Title: At4g39680, SAP domain-containing protein, Arabidopsis thaliana

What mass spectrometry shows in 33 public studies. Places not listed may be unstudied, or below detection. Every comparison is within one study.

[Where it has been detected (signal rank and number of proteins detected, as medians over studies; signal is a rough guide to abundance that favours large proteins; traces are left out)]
- mature pollen [no. 330 of 3700 (1 study)]
- seed [no. 1300 of 7800 (1 study)]
- seedling [no. 1500 of 4300 (11 studies, middle half 1300 to 2200)]
- leaf epidermis [no. 1600 of 3700 (1 study)]
- leaf [no. 1600 of 3100 (4 studies, 1000 to 1900)]
- whole plant [no. 2000 of 4800 (4 studies, 1000 to 2700)]
- embryo [no. 1300 of 1900 (1 study)]
- dry seed [no. 1900 of 2800 (1 study)]
- leaf epidermis (Arabidopsis thaliana with Fusarium graminearum) [no. 2100 of 3600 (1 study)]
- shoot [no. 2400 of 3700 (1 study)]

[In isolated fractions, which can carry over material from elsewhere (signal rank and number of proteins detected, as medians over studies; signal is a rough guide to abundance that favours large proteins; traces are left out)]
- leaf nuclei, nuclear extract [no. 160 of 1600 (1 study)]
- inflorescence, nuclei-enriched extract [no. 300 of 3200 (1 study)]
- shoot, thylakoids [no. 640 of 2600 (1 study)]

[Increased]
- leaves of 28-day-old Arabidopsis thaliana plants; pNHP1 line vs wild type: 11x (n=3)
- leaves of 28-day-old Arabidopsis thaliana plants; pNHP2 line vs wild type: 12x (n=3)
- Arabidopsis thaliana Col-0 plants; nitrogen starvation vs control with nitrogen: 4.5x (n=4)
- Arabidopsis thaliana plants; nitrogen starvation vs control with nitrogen, in atg5 knockout: 2.4x (n=4)
- Arabidopsis thaliana plants; nitrogen starvation vs control with nitrogen, in atg7 knockout: 3.7x (n=4)
- Arabidopsis thaliana plants; nitrogen starvation vs control with nitrogen, in atg8 nine-gene mutant: 3.9x (n=4)

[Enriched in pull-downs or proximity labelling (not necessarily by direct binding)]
- pull-downs with beads from nucleoplasmic protein extract of Arabidopsis thaliana; AtGRP7 RNA-bait pull-down vs empty beads: 2.2x (n=4)
- transgenic Arabidopsis thaliana seedlings expressing TurboID fusions, grown 16 days on 14N or 15N medium; BIN2-YFP-TurboID vs YFP-YFP-TurboID proximity labeling: 3.6x (n=2)
- streptavidin pull-downs from biotin-treated 7-day-old Arabidopsis thaliana seedlings; GBPL3-TurboID-3HA pull-down vs wild-type control pull-down: quantified only in GBPL3 bait (n=2)
- formaldehyde-crosslinked seedlings of Arabidopsis thaliana, snRNA pull-downs with biotinylated antisense oligonucleotides; U1 snRNA pull-down vs lacZ control oligonucleotide: quantified only in U1 snRNA (n=3)

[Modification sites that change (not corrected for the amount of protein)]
- S319 phosphorylation (AT4G39680): Arabidopsis thaliana suspension cell cultures; phosphite vs phosphate-starved: 2.5x lower (n=3)
- S320 phosphorylation (AT4G39680): Arabidopsis thaliana suspension cell cultures; phosphite vs phosphate-starved: 2.5x lower (n=3)
- S324 phosphorylation (AT4G39680): Arabidopsis thaliana suspension cell cultures; phosphite vs phosphate-starved: 2.2x lower (n=3)
- S415 phosphorylation (AT4G39680): Arabidopsis thaliana suspension cell cultures; phosphate vs phosphate-starved: 5.1x higher (n=4)
- S432 phosphorylation (AT4G39680): Arabidopsis thaliana suspension cell cultures; phosphate vs phosphate-starved: 6.7x higher (n=4)
- S432 phosphorylation (AT4G39680): Arabidopsis thaliana suspension cell cultures; phosphate vs phosphite: 10x higher (n=3)
- S439 phosphorylation (AT4G39680): Arabidopsis thaliana suspension cell cultures; phosphate vs phosphite: 4.7x higher (n=3)
- T331 phosphorylation (AT4G39680): Arabidopsis thaliana suspension cell cultures; phosphite vs phosphate-starved: 2.9x lower (n=3)